**N4bp1 (NEDD4-binding protein 1) in Rattus norvegicus**

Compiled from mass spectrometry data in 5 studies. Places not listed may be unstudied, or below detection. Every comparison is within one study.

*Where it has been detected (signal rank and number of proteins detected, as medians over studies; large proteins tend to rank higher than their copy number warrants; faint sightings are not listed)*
* neurointermediate lobe of pituitary; rank 3000 of 7400 (2 studies, 2800 to 3200)
* heart primordium; rank 3000 of 7200 (1 study)
* primitive heart tube; rank 3600 of 7100 (1 study)
* bone marrow mesenchymal stromal cells; rank 4200 of 7300 (1 study)

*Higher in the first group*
* rat alveolar macrophage NR8383 cells | iE-DAP (24 h) vs untreated | 1.6× (n=4)